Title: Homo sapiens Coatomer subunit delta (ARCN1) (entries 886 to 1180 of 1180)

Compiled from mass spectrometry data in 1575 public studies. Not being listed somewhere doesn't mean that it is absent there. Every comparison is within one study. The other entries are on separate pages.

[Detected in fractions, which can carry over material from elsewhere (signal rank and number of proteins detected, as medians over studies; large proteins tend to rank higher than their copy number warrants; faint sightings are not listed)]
engineered vascular tissue, ECM-enriched extract (guanidine); rank 270 of 7800 (1 study)
RT4 cells, amyloid fraction; rank 120 of 1300 (1 study)
rhabdomyosarcoma cells, membranes; rank 250 of 4500 (1 study)
NCI-H358 cells in decellularized lung scaffold, extracellular matrix extract (Homo sapiens with Rattus norvegicus); rank 210 of 3000 (1 study)
K562 cells, lysosomal insoluble fraction; rank 230 of 3600 (1 study)
pancreatic cancer cell lines, culture medium; rank 250 of 4100 (1 study)
engineered vascular tissue, soluble extract; rank 360 of 8100 (1 study)
H2228 cells, culture medium; rank 150 of 1300 (1 study)
H1975 cells, culture medium; rank 150 of 1200 (1 study)
LS1034 cells, culture medium; rank 340 of 5700 (1 study)
HEK293T cells, microsomes; rank 380 of 6400 (1 study)
lung cancer cell lines, culture medium; rank 320 of 4100 (1 study)
HBEC34-KT cells, culture medium; rank 370 of 5000 (1 study)
SUIT-2 cells, culture medium; rank 230 of 1900 (1 study)
HT-1197 cells, amyloid fraction; rank 210 of 1500 (1 study)
cancer-associated fibroblasts, culture medium; rank 340 of 4100 (1 study)
Huh7 cells, culture medium; rank 210 of 1400 (1 study)
Man-13 embryonic stem cells, culture medium; rank 260 of 2300 (1 study)
foreskin fibroblasts, cytoplasm; rank 430 of 5900 (1 study)
colorectal cancer cell lines, culture medium; rank 360 of 4100 (1 study)
HEK293F cells, microsomes; rank 360 of 3500 (1 study)
A549 cells, early endosomes (Homo sapiens with Influenza A virus); rank 530 of 7400 (1 study)
MDA-MB-231 cells, extracellular vesicles; rank 270 of 1900 (1 study)
pancreatic stellate cells, culture medium; rank 290 of 2100 (1 study)
3D bone model, culture medium; rank 300 of 2300 (1 study)
LNCaP cells, extracellular vesicles; rank 400 of 3800 (1 study)
MDA-MB-231 cells, nucleus; rank 440 of 4600 (1 study)
placenta, extracellular matrix; rank 220 of 1100 (1 study)
BxPC-3 cells, culture medium; rank 330 of 2600 (1 study)
WI-26 fibroblasts, culture medium; rank 300 of 2000 (1 study)
cancer-associated myofibroblasts, culture medium; rank 220 of 1000 (1 study)
HUVEC, culture medium; rank 390 of 3100 (1 study)
iPSC-derived astrocytes, culture medium; rank 400 of 3100 (1 study)
HEK293 cells, cytosol; rank 420 of 3500 (1 study)
1411H cells, culture medium; rank 230 of 990 (1 study)
MDA-MB-231 cells, membranes; rank 470 of 4300 (1 study)
HNSCC cell lines, culture medium; rank 400 of 3000 (1 study)
HT-29 cells, culture medium; rank 340 of 2200 (1 study)
fibroblasts, organelles (Homo sapiens with Murine respirovirus); rank 600 of 6700 (1 study)
MOLM-13 cells, mitochondria; rank 340 of 2100 (1 study)
iPSC-derived cardiac fibroblast matrix, decellularized extracellular matrix; rank 570 of 5700 (1 study)
HEK293 cells, culture medium; rank 380 of 2500 (1 study)
T-47D cells, extracellular vesicles; rank 200 of 690 (1 study)
BEAS-2B cells, cytoplasm; rank 480 of 3800 (1 study)
HEK293 cells, soluble fraction; rank 520 of 4300 (1 study)
Caco-2 cells, culture medium; rank 360 of 2100 (2 studies, 230 to 500)
stomach, ultrafiltrate below 10 kDa; rank 330 of 1700 (1 study)
HEK293 cells, polysome fractions 9-10; rank 430 of 2900 (1 study)
kidney organoids, cellular fraction; rank 510 of 4100 (1 study)
MDA-MB-231 cells, sheddome supernatant; rank 360 of 2100 (1 study)
MCF-7 cells, extracellular vesicles; rank 370 of 2100 (3 studies, 370 to 560)
K562 cells, lysosomes; rank 500 of 3700 (1 study)
pancreatic ductal adenocarcinoma cells, secretome; rank 460 of 3100 (1 study)
LN-308 cells, culture medium; rank 270 of 1100 (1 study)
BLaER1 cells, chromatin; rank 580 of 4800 (1 study)
LoVo cells, culture medium; rank 380 of 2100 (1 study)
MDA-MB-231 cells, cytosol; rank 540 of 4200 (1 study)
HCT116 cells, culture medium; rank 420 of 2400 (2 studies, 370 to 460)
fibroblasts, organelles; rank 700 of 6700 (1 study)
MDA-MB-231 cells, culture medium; rank 450 of 2700 (3 studies, 390 to 510)
H522 cells, culture medium; rank 310 of 1300 (1 study)
breast fibroblasts, extracellular vesicles; rank 300 of 1100 (1 study)
T128 cells, cell surface; rank 460 of 2800 (1 study)
H1703 cells, culture medium; rank 290 of 1100 (1 study)
HEK293F cells, nucleus; rank 640 of 5100 (1 study)
HEK293F cells, cytoplasm; rank 680 of 5700 (1 study)
HEK293T cells, extracellular vesicles; rank 580 of 4200 (1 study)
OE21 cells, culture medium; rank 320 of 1200 (1 study)
naive pluripotent stem cells, chromatin; rank 690 of 5600 (1 study)
brain microvascular endothelial cells, extracellular vesicles; rank 360 of 1500 (3 studies, 340 to 440)
PANC-1 cells, culture medium; rank 500 of 2800 (1 study)
MDA-MB-468 cells, culture medium; rank 470 of 2400 (1 study)
THP-1 macrophages, lipid droplets; rank 380 of 1600 (1 study)
HCT116 cells, membranes; rank 470 of 2400 (1 study)
COLO 205 cells, culture medium; rank 460 of 2200 (1 study)
iPSC-derived cardiomyocytes, culture medium; rank 380 of 1500 (1 study)
AMO-1 cells, cell surface; rank 500 of 2600 (3 studies, 460 to 600)
HPDE cells, culture medium; rank 430 of 2000 (1 study)
HEK293F cells, cytosol; rank 530 of 2900 (1 study)
pancreatic cancer cell lines, cell surface; rank 590 of 3600 (1 study)
kidney organoids, extracellular matrix; rank 600 of 3500 (1 study)
Expi293F cells, extracellular vesicles; rank 540 of 2900 (1 study)
HEK293T cells, FUS droplets; rank 490 of 2400 (1 study)
ASC52telo cells, extracellular vesicles; rank 620 of 3700 (1 study)
aorta, heparin cation exchange peak; rank 440 of 1900 (1 study)
MIA PaCa-2 cells, culture medium; rank 520 of 2600 (2 studies, 460 to 580)
RKO cells, culture medium; rank 500 of 2200 (1 study)
U937 cells, culture medium; rank 490 of 2100 (1 study)
SiHa cells, cytoplasm; rank 500 of 2200 (1 study)
IMR-90 cells, soluble fraction; rank 910 of 7100 (1 study)
dental pulp stem cells, culture medium; rank 520 of 2300 (1 study)
HS-5 cells, culture medium; rank 480 of 1900 (1 study)
vascular smooth muscle cells, extracellular vesicles; rank 680 of 3900 (1 study)
liver, microsomes; rank 690 of 3800 (1 study)
mesenchymal stromal cells, extracellular vesicles; rank 520 of 2200 (1 study)
angular gyrus, Sarkosyl-soluble fraction; rank 710 of 4000 (1 study)
Caco-2 cells, extracellular vesicles; rank 460 of 1700 (1 study)
MDA-MB-231 cells, mitochondria; rank 520 of 2100 (1 study)
cerebral cortex, microvessels; rank 890 of 6100 (1 study)
nasal epithelial cells, mucus; rank 720 of 4000 (1 study)
glioblastoma cells, culture medium; rank 560 of 2300 (2 studies, 450 to 680)
SW480 cells, culture medium; rank 720 of 3700 (2 studies, 420 to 1000)
myotubes, culture medium; rank 590 of 2500 (1 study)
C-33 A cells, cytoplasm; rank 570 of 2300 (1 study)
bronchial epithelial cells, mucus; rank 760 of 4000 (1 study)
MIA PaCa-2 cells, membranes; rank 580 of 2300 (1 study)
HUVEC, extracellular matrix deposit; rank 500 of 1700 (1 study)
retinal pigment epithelium, mitochondria-enriched fraction; rank 790 of 4100 (1 study)
U2OS cells, nucleus; rank 690 of 3100 (1 study)
brain, sarkosyl-insoluble fraction; rank 640 of 2500 (1 study)
L363 cells, cell surface; rank 700 of 3000 (1 study)
liver, low-speed pellet; rank 770 of 3600 (1 study)
HIPEC cells, extracellular vesicles (Homo sapiens with Human betaherpesvirus 5); rank 620 of 2300 (1 study)
PC-3 cells, membranes; rank 880 of 4600 (1 study)
KG-1a cells, SMA-resistant membranes; rank 670 of 2700 (1 study)
HCT116 cells, cytoplasm; rank 710 of 3000 (2 studies, 580 to 840)
A549 cells, culture medium; rank 700 of 2900 (2 studies, 360 to 1000)
A549 cells, late endosomes (Homo sapiens with Influenza A virus); rank 1100 of 7200 (1 study)
THP-1 cells, culture medium; rank 580 of 2000 (1 study)
seminal plasma, extracellular vesicles; rank 630 of 2200 (1 study)
RPMI 8226 cells, cell surface; rank 780 of 3400 (1 study)
HT-29 cells, extracellular vesicles; rank 660 of 2300 (1 study)
H1299 cells, nuclear inclusions; rank 790 of 3300 (1 study)
fibroblasts, nucleus; rank 1100 of 6600 (1 study)
MM.1S cells, cell surface; rank 750 of 2900 (1 study)
fibroblasts, nucleus (Homo sapiens with Murine respirovirus); rank 1100 of 6600 (1 study)
umbilical vein endothelial cells, mitochondria (Homo sapiens with Acinetobacter baumannii); rank 740 of 2600 (1 study)
iPSC-derived astrocytes, extracellular vesicles (Homo sapiens with JC polyomavirus); rank 900 of 3600 (1 study)
iPSC-derived astrocytes, extracellular vesicles; rank 900 of 3600 (1 study)
angular gyrus, sarkosyl-insoluble fraction; rank 1300 of 7500 (1 study)
fetal cortex cerebroids, soluble ECM fraction; rank 800 of 2800 (1 study)
Jurkat cells, extracellular vesicles; rank 970 of 4100 (2 studies, 880 to 1100)
HEK293T cells, lysosomes; rank 780 of 2600 (1 study)
LAPC-4 cells, extracellular vesicles; rank 1200 of 5600 (1 study)
NGP cells, plasma membrane; rank 1100 of 5500 (1 study)
KM12L4a cells, culture medium; rank 810 of 2700 (1 study)
virions (Zaire ebolavirus with Homo sapiens); rank 900 of 3300 (1 study)
metastatic melanoma tissue, extracellular vesicles; rank 1200 of 6000 (1 study)
KE-37 cells, centrosomes; rank 880 of 3000 (1 study)
NB-EBC1 cells, plasma membrane; rank 1100 of 5000 (1 study)
colorectal cancer organoids, culture medium; rank 1000 of 3700 (1 study)
SU-DHL-5 cells, chromatin; rank 970 of 3400 (1 study)
neuroblastoma xenograft, plasma membrane; rank 1200 of 4400 (1 study)
16HBE14o- cells, microvesicles; rank 1100 of 3800 (1 study)
cerebral cortex, synaptoneurosomes; rank 1400 of 5400 (1 study)
glioblastoma cells, mitochondria-associated membranes; rank 1900 of 7500 (1 study)

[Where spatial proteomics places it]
cytosol; U2OS cells, NCI-H2009 cells, HFFF2 cells, THP-1 cells, CFBE41o- cells, A549 cells
cytoplasm; MRC-5 cells, fibroblasts, HCT116 cells
cytosol, including cytoskeleton; HCC827 cells, MCF7 cells, NCI-H322 cells, U251 cells

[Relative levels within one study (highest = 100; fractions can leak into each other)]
foreskin fibroblasts 100, embryoid bodies 59, induced pluripotent stem cells 57
HT-29 cells 100, induced pluripotent stem cells 52, RKO cells 46
Mono-Mac-6 cells 100, SD-1 cells 97, MM6 cells 88, OCI-AML3 cells 85, down to ML-2 cells 45
TT cells 100, SU.86.86 cells 90, COR-L24 cells 65, KYSE-270 cells 46
MKN cells 100, NUGC cells 93, HFE cells 46
fractions of trophectoderm stem cells: whole 100, extracellular vesicles 36, nanovesicles 18
PLC/PRF/5 cells 100, SNU-387 cells 79, HuH-6 cells 72, Huh7 cells 71, down to PH5CH hepatocytes 43
PLC/PRF/5 cells 100, SNU-387 cells 79, Huh-6 cells 72, Huh7 cells 71, down to PH5CH cells 43
PANC-1 cells 100, PANC-1 and stellate cell co-culture 86, pancreatic stellate cells 46
fractions of neural stem cells: cytosol 100, whole 93, nucleus 33
MDA-MB-231 cells mitochondria 100, T47D cells mitochondria 37, MCF-12F cells mitochondria 4
fractions of HEK293T cells: whole 100, microsomes 80, REEP5-positive ER membrane vesicles 44
fractions of aorta: heparin cation exchange peak 100, anion exchange late peak 20, whole extract 17

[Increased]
human A549 lung carcinoma cells (lysate); actinomycin D + nutlin-3a vs untreated: 1.8-fold (n=3)
ascending colon biopsies from pediatric patients; ulcerative colitis affected area vs control: 1.6-fold (n=30)
primary B cells isolated from human peripheral blood and cultured; EBV infection (28 days) vs uninfected: 1.3-fold (n=3)
surgically resected breast tissue from patients with triple-negative breast cancer; triple-negative breast tumor vs matched adjacent non-tumor tissue: 2-fold (n=9)
human BxPC-3 pancreatic ductal adenocarcinoma cells; RS-35d (20 µM, 24 h) vs DMSO vehicle: 1.6-fold (n=3)
human Calu-3 cells; SARS-CoV-2 infection (24 h) vs mock: 1.7-fold (n=3)
esophageal biopsies from humans; Barrett's esophagus vs normal esophagus: 1.6-fold (n=5)
esophageal epithelial biopsies from adults; eosinophilic esophagitis vs healthy control: 1.6-fold (n=10)
human HCT116 colorectal cancer cells; CSC-enriched spheroids in serum-free 3D culture vs adherent parental cells in serum-containing medium: 1.8-fold (n=3)
AIFM1 complex size-exclusion fractions (100-200 kDa) of lysates from human HEK293T cells; AIFM1 knockout vs wild type: 5.7-fold (n=4)
human HEK293T cells; MG132 vs DMSO in complete medium: 1.9-fold (n=4)
human HEK293T cells; MG132 vs DMSO in cysteine-free medium: 2.1-fold (n=4)
human induced pluripotent stem cells undergoing hepatogenic differentiation; day 12 of hepatogenic differentiation vs day 0 undifferentiated: 1.7-fold (n=4)
human induced pluripotent stem cells undergoing hepatogenic differentiation; day 12 of HC3X differentiation vs day 0 undifferentiated: 1.8-fold (n=4)
human induced pluripotent stem cells undergoing hepatogenic differentiation; day 20 of HC3X differentiation vs day 0 undifferentiated: 1.6-fold (n=4)
induced hepatocytes differentiated from human iPSCs in culture vs human induced pluripotent stem cells; induced hepatocytes vs iPSCs, both control: 2.5-fold (n=5)
H9 human embryonic stem cells differentiating into induced neurons by NGN2 induction; day 1 vs day 0 of neuronal differentiation: 1.4-fold (n=2)
H9 human embryonic stem cells differentiating into induced neurons by NGN2 induction; day 2 vs day 0 of neuronal differentiation: 1.3-fold (n=2)
infrarenal abdominal aorta tissue from human adults; aneurysm tissue without thrombus vs control aorta: 1.6-fold (n=5)
human induced pluripotent stem cells differentiated into keratinocytes in culture; day 17 of differentiation vs day 0: 1.7-fold (n=5)
human Ff-I01 iPSCs differentiated into hepatocyte-like cells in 2D culture; day 4 of differentiation vs day 0 iPSCs: 1.3-fold (n=2)
human Ff-I01 iPSCs differentiated into hepatocyte-like cells in 2D culture; day 13 of differentiation vs day 0 iPSCs: 1.5-fold (n=3)
human Ff-I01 iPSCs differentiated into hepatocyte-like cells in 2D culture; day 17 of differentiation vs day 0 iPSCs: 1.7-fold (n=2)
human Ff-I01 iPSCs differentiated into hepatocyte-like cells in 2D culture; day 21 of differentiation vs day 0 iPSCs: 2.5-fold (n=3)
human K029A melanoma cells; chronic BRAF-inhibitor resistant vs parental, both DMSO-treated: 1.3-fold (n=3)
human LNCaP cells grown in charcoal-stripped serum medium; 10 nM R1881 vs ethanol vehicle: 1.6-fold (n=3)
surgically resected lung tissue from lung adenocarcinoma patients; lung adenocarcinoma vs matched adjacent normal lung: 2.3-fold (n=22)
airway cells laser-microdissected from human lung tissue sections; fibrotic honeycomb airways vs non-fibrotic control airways: 1.9-fold (n=6)
human MCF10A cells; TGF-β1 (10 days) vs untreated: 1.4-fold (n=2)
serum-free culture medium of human MDA-MB-231 breast cancer cells; palbociclib (7 days) vs DMSO: 1.4-fold (n=3)
human MDA-MB-231 breast cancer cells vs human MCF-10A breast epithelial cells; MDA-MB-231 triple-negative breast cancer cells vs non-tumorigenic MCF-10A cells: 1.6-fold (n=9)
human pancreatic ductal adenocarcinoma cells; JWJ-01-306 (5 days) vs DMSO: 1.6-fold (n=3)
human SW1222 colorectal cancer cells; hypoxia vs normoxia, both at pH 6.4: 1.6-fold (n=3)
culture supernatant of human THP-1 cells; TNF plus cycloheximide (4 h) vs before treatment: 2-fold (n=4)
culture supernatant of human THP-1 cells; TNF plus cycloheximide (24 h) vs before treatment: 2.6-fold (n=4)

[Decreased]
primary human brain astrocytes cultured from healthy cortical tissue; SARS-CoV-2 infection vs mock: 1.3-fold (n=3)
primary human brain astrocytes cultured from healthy cortical tissue; HIV-1 and SARS-CoV-2 co-infection vs mock: 1.4-fold (n=3)
human bone marrow mesenchymal stem cells (hBMSCs) cultured on porous Ti-6Al-4V scaffolds for 24 h; TNT10 nanotube surface vs untreated titanium scaffold: 1.7-fold (n=3)
conditioned basal media from primary human coronary artery smooth muscle cells; wild-type anastellin (30 µM, 24 h) vs untreated: quantified only in control (n=3)
human neocortex-derived neuroepithelial stem cell cultures; 90 days of differentiation vs undifferentiated stem cells: 1.6-fold (n=3)
human neocortex-derived neuroepithelial stem cell cultures; 120 days of differentiation vs undifferentiated stem cells: 1.6-fold (n=2)
conditioned medium of human DiFi colorectal cancer cells; 3D bioreactor vs 2D plate culture, supermeres: quantified only in Supermere 2D (n=3)
human induced pluripotent stem cells 201B7 vs human dermal fibroblasts HDF1388 in culture; iPSC 201B7 vs parental dermal fibroblasts: 1.8-fold (n=3)
decellularized extracellular matrix deposited by iPSC-derived cardiac fibroblasts; pro-fibrotic conditions (no bFGF, higher seeding density) vs control (bFGF): 2.2-fold (n=3)
human KOLF2.1J iPSCs differentiated into neurons in culture; day 7 of neuronal differentiation vs undifferentiated iPSCs: 1.5-fold (n=5)
human KOLF2.1J iPSCs differentiated into neurons in culture; day 14 of neuronal differentiation vs undifferentiated iPSCs: 1.5-fold (n=5)
human KOLF2.1J iPSCs differentiated into neurons in culture; day 21 of neuronal differentiation vs undifferentiated iPSCs: 1.7-fold (n=5)
human KOLF2.1J iPSCs differentiated into neurons in culture; day 28 of neuronal differentiation vs undifferentiated iPSCs: 1.6-fold (n=5)
human Ff-I01 iPSCs differentiated into hepatocyte-like cells in 2D culture; day 7 of differentiation vs day 0 iPSCs: 1.4-fold (n=3)
immortalized human KM155C25 skeletal muscle satellite cells; differentiation day 2 (48 h) vs proliferating myoblasts (day -1): 1.3-fold (n=3)
immortalized human KM155C25 skeletal muscle satellite cells; differentiation day 3 (72 h) vs proliferating myoblasts (day -1): 1.3-fold (n=3)
WHO grade I meningioma tumour tissue from patients; formalin-fixed paraffin-embedded vs fresh frozen preservation: 1.9-fold (n=8)
surface proteins of human monocyte-derived macrophages differentiated in culture from CD14+ blood monocytes; interleukin-4 (M2a polarisation) vs M-CSF-only control: 2.9-fold (n=2)
formalin-fixed paraffin-embedded pancreas tissue from people; acinar cell carcinoma vs normal: 1.7-fold (n=9)
formalin-fixed paraffin-embedded pancreas tissue from people; pancreatoblastoma vs normal: 2.1-fold (n=9)
formalin-fixed paraffin-embedded pancreas tissue from people; pancreatic ductal adenocarcinoma vs normal: 1.9-fold (n=9)
human ReNcell neural stem cells differentiated into neurons; day 8 vs day 0 of neuronal induction, 2D culture: 1.4-fold (n=2)
human ReNcell neural stem cells differentiated into neurons; day 18 vs day 0 of neuronal induction, 2D culture: 1.3-fold (n=2)
human ReNcell neural stem cells differentiated into neurons; day 3 vs day 0 of neuronal induction, 3D culture: 1.4-fold (n=2)
human ReNcell neural stem cells differentiated into neurons; day 8 vs day 0 of neuronal induction, 3D culture: 1.4-fold (n=2)
human ReNcell neural stem cells differentiated into neurons; day 18 vs day 0 of neuronal induction, 3D culture: 1.6-fold (n=2)
human SW620 colorectal cancer cells; oxaliplatin vs untreated, both with scramble siRNA: 2.4-fold (n=3)
human SW620 colorectal cancer cells; oxaliplatin vs untreated, both with OGT knockdown: 2.8-fold (n=3)
tissue-engineered human veins; reconditioning with whole blood vs decellularized: 1.6-fold (n=15)

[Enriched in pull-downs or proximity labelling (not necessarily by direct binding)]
glutathione-Sepharose pull-downs from human 293T cell lysate; GST-Spike tail (1237-1273) pull-down vs GST alone: 8.9-fold (n=3)
anti-HA pull-downs from human A549 cells constitutively expressing HA-tagged proteins; HA-calnexin pull-down vs HA tag alone, mock-infected: 5.7-fold (n=4)
streptavidin pull-downs from human cells expressing miniTurbo-OPTN-GFP; biotin labeling vs no biotin, both after bafilomycin A1 pretreatment: 4.4-fold (n=4)
immunoprecipitates from human EFE184 endometrial cancer cells; anti-p110alpha pull-down vs IgG control: quantified only in p110alpha IP (n=3)
BioID streptavidin pull-downs of BirA*-GR from human Flp-In T-REx 293 cells vs streptavidin pull-downs of BirA* control from human Flp-In T-REx 293 cells; BirA*-GR pull-down vs BirA* alone, both vehicle-treated: 5.2-fold (n=2)
immunoprecipitates from DSP-crosslinked human HCT116 cells; anti-Protrudin immunoprecipitation vs no-antibody control: 3.7-fold (n=3)
Sec61b pull-downs from human HEK293 cells; wild-type Sec61b pull-down vs control pull-down: 23-fold (n=2)
Sec61b pull-downs from human HEK293 cells; wild-type Sec61b pull-down with ER stress-inducing drug vs control pull-down: 21-fold (n=2)
anti-Strep pull-downs from human HEK293 Flp-In T-REx cells inducibly expressing SH-tagged bait; SH-SZT2 pull-down (starved) vs SH-GFP pull-down: 9.1-fold (n=6)
anti-GFP pull-downs from human HEK293 cells infected with ASFV; GFP-MGF360-21R pull-down vs GFP alone: 2.1-fold (n=3)
anti-FLAG pull-downs from human HEK293T cells expressing Flag-CDR1 vs anti-FLAG pull-downs from parental human HEK293T cells; Flag-CDR1 pull-down vs parental cell pull-down: 2.5-fold (n=3)
immunoprecipitates from RIPK2-knockout human HEK293T cells transfected with RIPK2 constructs; anti-FLAG pull-down of 3xFLAG-RIPK2 vs IgG control pull-down: 3.1-fold (n=4)
immunoprecipitates from RIPK2-knockout human HEK293T cells transfected with RIPK2 constructs; anti-FLAG pull-down of cytoplasmic (NES) 3xFLAG-RIPK2 vs IgG control pull-down: 2.6-fold (n=4)
anti-GFP pull-downs from human HEK293T cells transiently expressing GFP-fusion proteins; GFP-TRIB2 pull-down vs GFP alone: 10-fold (n=3)
anti-GFP pull-downs from human HEK293T cells transiently expressing split-Venus fragments; FAM134C homodimer pull-down vs Venus fragments alone: 2.5-fold (n=3)
anti-GFP pull-downs from human HEK293T cells expressing EGFP-RBM10 vs anti-GFP pull-downs from human HEK293T cells expressing EGFP; EGFP-RBM10 pull-down vs EGFP alone, both untreated: 5.8-fold (n=3)
anti-Flag pull-downs from human HEK293T cells; Flag-p62 pull-down vs empty vector pull-down: 27-fold (n=3)
anti-FLAG pull-downs from mitochondria of human HEK293T cells; TOMM22-FLAG pull-down vs empty vector pull-down: 2.1-fold (n=4)
streptavidin pull-downs from methanol-fixed human HEK293T cells expressing profilin 1 variants, labelled in trans with antibody-APEX2; SunTag-tagged PFN1 C71G vs untagged PFN1 C71G: 2.1-fold (n=3)
anti-GFP pull-downs from human HEK293T cells transfected with GFP constructs; BBS4-GFP pull-down vs GFP alone: 4-fold (n=4)
anti-GFP pull-downs from human HEK293T cells transfected with GFP constructs; BBS6-GFP pull-down vs GFP alone: 4.9-fold (n=4)
streptavidin pull-downs from human MCF-7 SCYL1 knockout cells expressing BirA fusion proteins; SCYL1(WT)-BirA vs BirA only: 2.3-fold (n=12)
streptavidin pull-downs of biotinylated proteins from human MRC-5/hTERT lung fibroblasts expressing TurboID fusions; IFNAR1-TurboID vs Lyn11-GFP-TurboID, no IFN-α2: 2.7-fold (n=2)
streptavidin pull-downs from human NB4 promyelocytic leukemia cells differentiated with ATRA for 7 days; BirA-KINDLIN3 vs wild type, both with biotin: 6.2-fold (n=3)
StcE E447D mucin pull-downs from human OVCAR-3 ovarian cancer cell lysate vs human OVCAR-3 ovarian cancer cell lysate; StcE E447D pull-down vs unenriched lysate: 13-fold (n=3)
StcE E447D mucin pull-downs from human SK-BR-3 breast cancer cell lysate vs human SK-BR-3 breast cancer cell lysate; StcE E447D pull-down vs unenriched lysate: 13-fold (n=3)

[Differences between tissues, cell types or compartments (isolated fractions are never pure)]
Homo sapiens A549 cells; late vs early endosomes, infected without amphotericin B: 2.3-fold lower (n=3)
guanidine-HCl extracts of thoracic aortic aneurysm tissue from patients; heparin cation exchange peak vs protein extract: 5.7-fold higher (n=4)
Homo sapiens cardiac progenitor cells extracellular vesicles; P1 subpopulation vs unfractionated bulk sEVs: 2.1-fold lower (n=4)
small extracellular vesicles from human cardiac progenitor cell cultures, SEC-separated; P1 vs P2 subpopulation: 1.6-fold lower (n=4)
Homo sapiens CD4+ T cells; nucleus vs cytosol, resting cells: 2.9-fold lower (n=3)
Homo sapiens CD4+ T cells; membrane/organelle fraction vs cytosol, resting cells: 1.8-fold lower (n=3)
Homo sapiens cultured cells; nucleus vs cytoplasm in mock-infected cells: 3.9-fold lower (n=4)
conditioned medium of human DiFi colorectal cancer cells; supermeres vs extracellular vesicle pellet, 3D culture: quantified only in EV pellet 3D (n=3)
laser-capture microdissected formalin-fixed lung tissue from humans; fibroblastic foci vs IPF alveoli: 1.5-fold higher (n=12)
Homo sapiens; fibroblasts vs iPSCs: 1.8-fold higher (n=3)
Homo sapiens; foreskin fibroblasts vs H9 embryonic stem cells: 1.4-fold higher (n=3)
Homo sapiens; foreskin fibroblasts vs HS980 embryonic stem cells: 1.3-fold higher (n=3)
Homo sapiens foreskin fibroblasts; nuclear vs cytoplasmic fraction, mock-infected: 4.6-fold lower (n=3)
Homo sapiens; tumor cell regions vs cancer-associated fibroblast regions: 1.7-fold higher (n=3)
Homo sapiens; immortalized HCMEC/D3 cells vs primary HBMVEC: 1.6-fold lower (n=3)
Homo sapiens; HT-29 cells vs iPSCs: 1.9-fold higher (n=3)
Homo sapiens; HUVECs vs iPSCs: 2.1-fold higher (n=3)
human neural stem cells; nucleus vs whole cell input: 2.8-fold lower (n=4)
human neural stem cells; nucleus vs cytosol: 3.1-fold lower (n=4)
Homo sapiens; stroma vs tumor epithelium: 2-fold lower (n=15)
Homo sapiens; PC3 vs 22RV1 cells, both vehicle controls in full medium: 3.7-fold higher (n=2)
Homo sapiens; SCC-25 cells vs HSC-6 cells: 1.7-fold higher (n=3)
human SW480 colorectal cancer cells; small extracellular vesicles vs cell lysate: 3.6-fold lower (n=3)
human SW620 colorectal cancer cells; large extracellular vesicles vs cell lysate: 6.4-fold lower (n=3)
human SW620 colorectal cancer cells; small membrane-bound remnants vs cell lysate: 1.7-fold lower (n=3)
Homo sapiens trophectoderm stem cells; extruded nanovesicles vs whole cell lysate: 4.5-fold lower (n=5)
Homo sapiens trophectoderm stem cells; extracellular vesicles vs whole cell lysate: 2.6-fold lower (n=6)

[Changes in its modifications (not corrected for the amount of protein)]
K11 acetylation (P48444): human HAP1 cells; HDAC3 knockout with catalytically inactive HDAC3 vs wild type: 1.4-fold lower (n=3)
K142 ubiquitylation (GlyGly on lysine) (P48444): left atrial appendage tissue of patients undergoing cardiac valve surgery; atrial fibrillation vs sinus rhythm: 1.7-fold lower (n=3)
K224 acetylation (P48444): human HAP1 cells; MS-275 (3 µM, 24 h) vs untreated: 1.4-fold higher (n=3)
K233 acetylation (P48444): human JJN3 multiple myeloma cells; KANSL2 knockout vs wild type: 1.4-fold lower (n=4)
K335 acetylation (P48444): human HAP1 cells; HDAC3 knockout with catalytically inactive HDAC3 vs wild type: 1.4-fold lower (n=3)
K485 ubiquitination (diGly remnant on lysine) (P48444): human SH-SY5Y cells; CCNF knockout vs wild type: 1.8-fold higher (n=4)
S192 phosphorylation (P48444): human PANC-1 pancreatic carcinoma cells; vvDD-IL2 vaccinia virus infection vs mock: 1.9-fold higher (n=4)
S195 phosphorylation (P48444): human cardiac myocytes (HCM) in culture; 10% serum (10 min) vs untreated: 2.6-fold lower (n=4)
S195 phosphorylation (P48444): human PANC-1 pancreatic carcinoma cells; vvDD-IL2 vaccinia virus infection vs mock: 1.5-fold higher (n=4)
S253 phosphorylation (P48444): human HaCaT cells; 10% serum (10 min) vs untreated: 3.4-fold higher (n=4)
S253 phosphorylation (P48444): differentiated human SGBS adipocytes at day 12; 2 µM rosiglitazone vs solvent control: 2-fold lower (n=4)
S253 phosphorylation (P48444): differentiated human SGBS adipocytes at day 12 vs human SGBS preadipocytes; differentiated adipocytes (solvent) vs preadipocytes: quantified only in solvent (n=4)
S259 phosphorylation (P48444): human PANC-1 pancreatic carcinoma cells; vvDD-IL2 vaccinia virus infection vs mock: 1.8-fold lower (n=4)
S259 phosphorylation (P48444): human retinal pigment epithelial cells; USP7 inhibitor (2 h) vs untreated: 1.9-fold higher (n=3)
S259 phosphorylation (P48444): human retinal pigment epithelial cells; USP7 inhibitor (4 h) vs untreated: 1.7-fold higher (n=2)
S259 phosphorylation (P48444): human retinal pigment epithelial cells; okadaic acid vs untreated: 4-fold higher (n=3)